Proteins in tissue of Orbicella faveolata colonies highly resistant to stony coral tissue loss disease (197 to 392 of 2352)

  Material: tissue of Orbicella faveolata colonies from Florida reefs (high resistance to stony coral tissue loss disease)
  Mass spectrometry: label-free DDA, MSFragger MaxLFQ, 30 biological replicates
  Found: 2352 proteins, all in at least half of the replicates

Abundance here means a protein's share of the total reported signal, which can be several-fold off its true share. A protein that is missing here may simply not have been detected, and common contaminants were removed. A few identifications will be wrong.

rank,gene_or_accession,description,amount (%),found_in
197,RMX60612.1,hypothetical,0.084,30/30
198,XP_020629471.1,guanine nucleotide-binding protein,0.083,30/30
199,XP_020618347.1,uncharacterized protein LOC110056230,0.083,30/30
200,XP_020622859.1,chloride intracellular channel protein 1-like,0.083,30/30
201,XP_020616215.1,CUB and peptidase domain-containing protein 2-like,0.083,30/30
202,XP_020624398.1,uncharacterized protein LOC110061879,0.083,19/30
203,XP_020621868.1,fibronectin type III domain-containing protein-like,0.081,30/30
204,XP_020611362.1,laccase-25-like isoform X3,0.081,30/30
205,RMX57509.1,hypothetical,0.08,30/30
206,XP_020619123.1,WD repeat-containing protein 1-B-like isoform X1,0.08,30/30
207,XP_020621019.1,collagen alpha-4(VI) chain-like,0.08,29/30
208,QAU55049.1,green,0.079,16/30
209,XP_020628876.1,FERM domain-containing protein 3-like,0.078,30/30
210,XP_020606198.1,annexin-B12-like,0.077,30/30
211,XP_020609427.1,uncharacterized protein LOC110048010,0.077,29/30
212,XP_020610473.1,"retinol dehydrogenase 11-like, partial",0.076,30/30
213,XP_020628861.1,"cytochrome c oxidase subunit 5A, mitochondrial-like",0.076,30/30
214,XP_020615518.1,60S ribosomal protein L4-B-like,0.075,30/30
215,XP_020606377.1,glutathione S-transferase Mu 1-like,0.074,30/30
216,XP_020614074.1,soma ferritin-like isoform X7,0.074,21/30
217,XP_020628888.1,thioredoxin domain-containing protein 17-like,0.074,29/30
218,AFW98776.1,cytochrome,0.074,29/30
219,XP_020609885.1,14-3-3-like protein C,0.074,30/30
220,XP_020609214.1,actin-related protein 2/3 complex subunit 2-like,0.074,30/30
221,XP_020630186.1,argininosuccinate synthase-like,0.073,30/30
222,XP_020632465.1,uncharacterized protein LOC110069302,0.073,30/30
223,XP_020628430.1,uncharacterized protein LOC110065617,0.072,29/30
224,XP_020613850.1,AP-1 complex subunit beta-1-like,0.072,30/30
225,XP_020619163.1,uncharacterized protein LOC110056944,0.072,30/30
226,XP_020604012.1,60S ribosomal protein L35-like,0.072,30/30
227,XP_020607592.1,glutamine--fructose-6-phosphate aminotransferase [isomerizing] 1-like isoform X2,0.072,30/30
228,XP_020631706.1,thioredoxin-like,0.071,30/30
229,XP_020631225.1,glycerol kinase-like isoform X2,0.071,30/30
230,XP_020617039.1,"uncharacterized protein LOC110055000, partial",0.071,30/30
231,XP_020611910.1,uncharacterized protein LOC110050333,0.071,30/30
232,XP_020610693.1,uncharacterized protein LOC110049251,0.07,30/30
233,XP_020600876.1,uncharacterized protein LOC110040030,0.07,29/30
234,XP_020604604.1,calnexin-like isoform X1,0.07,30/30
235,XP_020609903.1,60S ribosomal protein L6-like,0.07,30/30
236,XP_020613695.1,"malate dehydrogenase, mitochondrial-like",0.07,30/30
237,XP_020620617.1,lysosomal aspartic protease-like,0.07,30/30
238,XP_020603762.1,40S ribosomal protein S16-like,0.07,30/30
239,XP_020632804.1,uncharacterized protein LOC110069624,0.07,30/30
240,XP_020629068.1,transaldolase-like,0.069,30/30
241,XP_020631107.1,40S ribosomal protein S8-like,0.069,29/30
242,XP_020617038.1,uncharacterized protein LOC110054999,0.069,30/30
243,XP_020608387.1,sodium/potassium-transporting ATPase subunit beta-1-like,0.069,30/30
244,XP_020601573.1,14-3-3 protein zeta-like,0.068,30/30
245,XP_020615577.1,60S ribosomal protein L22-like,0.068,30/30
246,PFX23892.1,,0.067,25/30
247,XP_020624989.1,superoxide dismutase,0.067,30/30
248,XP_020622387.1,GTP-binding nuclear protein Ran,0.067,30/30
249,XP_020615150.1,40S ribosomal protein S6-like,0.066,30/30
250,XP_020611163.1,dehydrogenase/reductase SDR family member 1-like isoform X1,0.066,30/30
251,XP_020620021.1,40S ribosomal protein S5,0.066,30/30
252,XP_020610726.1,sorting nexin-2-like,0.066,30/30
253,XP_020626679.1,60S acidic ribosomal protein P0-like,0.066,30/30
254,XP_020609787.1,uncharacterized protein LOC110048345 isoform X1,0.065,27/30
255,XP_020631656.1,N-acetylated-alpha-linked acidic dipeptidase 2-like,0.065,30/30
256,XP_020614585.1,40S ribosomal protein S19-like,0.065,30/30
257,PFX19462.1,,0.065,27/30
258,XP_020622472.1,40S ribosomal protein S20-like,0.065,30/30
259,XP_020630262.1,ras-related protein Rab-5B-like,0.064,30/30
260,XP_020613140.1,"aldehyde dehydrogenase, mitochondrial-like",0.064,30/30
261,XP_020624775.1,uncharacterized protein LOC110062238,0.064,25/30
262,XP_020625376.1,uncharacterized protein LOC110062769,0.064,30/30
263,PFX23043.1,,0.064,30/30
264,XP_020609261.1,"aspartate aminotransferase, mitochondrial-like",0.064,30/30
265,XP_020626270.1,F-actin-capping protein subunit beta isoforms 1 and 2,0.063,30/30
266,XP_020609356.1,"60 kDa heat shock protein, mitochondrial-like, partial",0.063,30/30
267,XP_020615854.1,band 4.1-like protein 3,0.063,30/30
268,XP_020616015.1,uncharacterized protein LOC110054024,0.063,29/30
269,XP_020614301.1,drebrin-like protein B isoform X1,0.063,30/30
270,XP_020609863.1,40S ribosomal protein S3a,0.063,30/30
271,XP_020601572.1,14-3-3 protein zeta-like,0.062,30/30
272,XP_020608553.1,tropomodulin-1-like,0.061,30/30
273,XP_020610271.1,3-hydroxybutyrate dehydrogenase type 2-like,0.061,30/30
274,XP_029196647.1,enolase-like,0.061,28/30
275,XP_020604083.1,60 kDa SS-A/Ro ribonucleoprotein-like,0.061,30/30
276,PFX17980.1,Lethal(2),0.061,27/30
277,XP_020614006.1,"glutathione reductase, mitochondrial-like",0.06,30/30
278,XP_020608893.1,60S ribosomal protein L12-like,0.06,30/30
279,XP_020620024.1,flotillin-1-like,0.06,30/30
280,XP_020604176.1,elongation factor 1-gamma-like,0.06,30/30
281,XP_020630621.1,"trifunctional enzyme subunit alpha, mitochondrial-like",0.06,30/30
282,XP_020624905.1,transitional endoplasmic reticulum ATPase,0.06,30/30
283,XP_020610362.1,uncharacterized protein LOC110048945,0.06,30/30
284,XP_027036068.1,"myosin heavy chain, striated muscle-like",0.059,29/30
285,RMX46178.1,hypothetical,0.059,30/30
286,XP_020630456.1,rootletin-like,0.059,30/30
287,XP_020603430.1,uncharacterized protein LOC110042407,0.059,30/30
288,XP_020607530.1,pancreatic lipase-related protein 2-like isoform X1,0.059,30/30
289,XP_020619452.1,uncharacterized protein LOC110057209,0.058,30/30
290,XP_020613344.1,uncharacterized protein LOC110051634,0.058,30/30
291,XP_020626697.1,glucose-6-phosphate 1-dehydrogenase-like isoform X2,0.058,30/30
292,XP_020620168.1,40S ribosomal protein S4-like,0.058,30/30
293,XP_020601388.1,peptidyl-prolyl cis-trans isomerase B-like,0.058,29/30
294,XP_020621495.1,"sushi, von Willebrand factor type A, EGF and pentraxin domain-containing protein 1-like",0.058,29/30
295,XP_020618051.1,melanotransferrin-like,0.058,30/30
296,XP_020620657.1,40S ribosomal protein S10-like,0.058,29/30
297,XP_020622221.1,alcohol dehydrogenase,0.058,30/30
298,XP_020620655.1,flavin-containing monooxygenase FMO,0.058,30/30
299,XP_020609892.1,high mobility group protein B3-like isoform X1,0.057,30/30
300,XP_020617084.1,nuclear transport factor 2-like,0.057,29/30
301,RMX51140.1,hypothetical,0.057,30/30
302,XP_020616092.1,guanine nucleotide-binding protein,0.057,30/30
303,XP_020620586.1,protein lin-7 homolog C-like,0.057,30/30
304,XP_020609386.1,"ATP synthase subunit d, mitochondrial-like",0.057,30/30
305,XP_020609846.1,gamma-glutamyltranspeptidase 1-like,0.057,30/30
306,XP_020607599.1,17-beta-hydroxysteroid dehydrogenase 14-like,0.057,30/30
307,XP_029196946.1,filamin-A-like isoform X1,0.057,30/30
308,XP_020631227.1,synaptic vesicle membrane protein VAT-1 homolog,0.056,30/30
309,XP_020615186.1,lamin-B1-like,0.056,30/30
310,PFX26943.1,,0.056,30/30
311,RMX58533.1,hypothetical,0.056,27/30
312,XP_020626567.1,endochitinase A1-like,0.056,26/30
313,XP_020611504.1,costars family protein ABRACL-like,0.056,30/30
314,XP_020631105.1,dolichyl-diphosphooligosaccharide--protein glycosyltransferase subunit 2-like,0.056,30/30
315,PFX14247.1,Adenylyl,0.056,30/30
316,APB88092.1,ankyrin,0.056,30/30
317,XP_020606597.1,uncharacterized protein LOC110045335,0.056,29/30
318,XP_020612446.1,aldose 1-epimerase-like,0.055,30/30
319,PFX30521.1,,0.055,29/30
320,XP_020616072.1,acidic leucine-rich nuclear phosphoprotein 32 family member B-like isoform X1,0.055,30/30
321,XP_015756349.1,ribonuclease UK114-like,0.055,29/30
322,XP_020613095.1,"sushi, von Willebrand factor type A, EGF and pentraxin domain-containing protein 1-like",0.055,30/30
323,XP_020612689.1,uncharacterized protein LOC110051058,0.055,30/30
324,XP_020612994.1,60S ribosomal protein L10-like,0.055,29/30
325,XP_020623413.1,"acetyl-coenzyme A synthetase, cytoplasmic-like",0.055,30/30
326,XP_020626287.1,uncharacterized protein LOC110063639,0.055,30/30
327,XP_020610757.1,receptor of activated protein C kinase 1-like,0.054,30/30
328,XP_020624751.1,uncharacterized protein LOC110062217 isoform X1,0.054,28/30
329,XP_020628298.1,lysosome-associated membrane glycoprotein 3-like,0.054,29/30
330,XP_020613534.1,xylose isomerase-like,0.054,30/30
331,XP_020623534.1,uncharacterized skeletal organic matrix protein 5-like isoform X1,0.054,29/30
332,XP_020613070.1,uncharacterized protein LOC110051374,0.054,29/30
333,XP_020630575.1,guanine nucleotide-binding protein,0.054,30/30
334,PFX34464.1,Isocitrate,0.054,29/30
335,XP_020627925.1,40S ribosomal protein SA-like,0.053,30/30
336,XP_020630711.1,peptidyl-prolyl cis-trans isomerase FKBP12-like,0.053,24/30
337,XP_020605454.1,tubulin beta chain-like isoform X1,0.053,26/30
338,XP_020613402.1,MAM and LDL-receptor class A domain-containing protein 2-like,0.053,30/30
339,RMX43299.1,hypothetical,0.053,30/30
340,XP_020611157.1,calretinin-like,0.053,29/30
341,XP_020631824.1,piwi-like protein 1 isoform X1,0.052,30/30
342,XP_020607894.1,guanylate-binding protein 4-like,0.052,30/30
343,XP_020605417.1,intersectin-1-like,0.052,29/30
344,XP_020631254.1,ras-related protein Rab-2,0.051,30/30
345,XP_020609322.1,"10 kDa heat shock protein, mitochondrial-like",0.051,30/30
346,XP_020612680.1,beta-hexosaminidase subunit beta-like,0.051,30/30
347,XP_020604646.1,60S ribosomal protein L31-like isoform X1,0.051,30/30
348,XP_020616646.1,triosephosphate isomerase-like,0.051,30/30
349,XP_020631894.1,long-chain-fatty-acid--CoA ligase ACSBG2-like,0.051,30/30
350,XP_020600602.1,"aspartate aminotransferase, cytoplasmic-like, partial",0.05,29/30
351,XP_020622195.1,alcohol dehydrogenase,0.05,30/30
352,XP_020631322.1,xylulose kinase-like,0.05,30/30
353,XP_020611893.1,uncharacterized protein LOC110050315,0.05,30/30
354,RMX59256.1,hypothetical,0.05,30/30
355,XP_020620861.1,uncharacterized protein LOC110058552,0.05,30/30
356,XP_020620834.1,tauropine dehydrogenase-like,0.05,29/30
357,XP_020606717.1,band 4.1-like protein 2 isoform X2,0.05,30/30
358,XP_020609455.1,MAGUK p55 subfamily member 6-like isoform X1,0.049,30/30
359,XP_020613409.1,caspase-2-like,0.049,30/30
360,XP_020612540.1,MAM and LDL-receptor class A domain-containing protein 1-like,0.049,30/30
361,XP_020605735.1,cytosolic non-specific dipeptidase-like,0.049,30/30
362,XP_020614946.1,cytosolic 5'-nucleotidase 3-like isoform X1,0.049,30/30
363,XP_020623593.1,peroxidase skpo-1-like,0.049,30/30
364,XP_020616367.1,"aspartate--tRNA ligase, cytoplasmic-like",0.049,30/30
365,XP_020609587.1,60S ribosomal protein L18-like,0.049,30/30
366,XP_020610593.1,epidermal retinol dehydrogenase 2-like,0.049,30/30
367,XP_027038657.1,glucose-6-phosphate isomerase-like isoform X1,0.049,30/30
368,XP_015756499.1,"citrate synthase, mitochondrial-like, partial",0.049,30/30
369,XP_020609703.1,"MAM and LDL-receptor class A domain-containing protein 1-like, partial",0.049,30/30
370,XP_020627970.1,"actin, cytoplasmic 1",0.049,20/30
371,XP_020615759.1,adenylyl cyclase-associated protein 2-like,0.049,30/30
372,XP_020610820.1,sorting nexin-3-like,0.048,30/30
373,XP_020614546.1,translationally-controlled tumor protein homolog,0.048,30/30
374,XP_020609883.1,14-3-3 protein epsilon-like isoform X2,0.048,30/30
375,XP_020618614.1,UDP-glucuronosyltransferase 2B15-like,0.048,30/30
376,XP_020614755.1,uncharacterized protein LOC110052907,0.048,30/30
377,XP_020615857.1,"elongation factor 1-beta-like, partial",0.047,30/30
378,XP_020618183.1,actin-related protein 2,0.047,30/30
379,XP_020606448.1,dolichyl-diphosphooligosaccharide--protein glycosyltransferase subunit 1-like,0.047,30/30
380,XP_020615445.1,dehydrogenase/reductase SDR family member 1-like,0.047,30/30
381,XP_020605521.1,GFP-like fluorescent chromoprotein cFP484 isoform X1,0.046,20/30
382,RMX56186.1,hypothetical,0.046,28/30
383,RMX56544.1,hypothetical,0.046,28/30
384,XP_020617492.1,uncharacterized protein LOC110055441,0.046,30/30
385,PFX15719.1,hypothetical,0.046,21/30
386,XP_020601559.1,60S ribosomal protein L14-like,0.046,30/30
387,XP_020601336.1,hephaestin-like protein,0.046,30/30
388,RMX46382.1,hypothetical,0.046,28/30
389,XP_020603186.1,60S ribosomal protein L36-like,0.046,22/30
390,XP_020616243.1,uncharacterized protein LOC110054228,0.046,19/30
391,XP_020630296.1,protein D3-like,0.046,30/30
392,XP_020615542.1,uncharacterized protein LOC110053629,0.045,30/30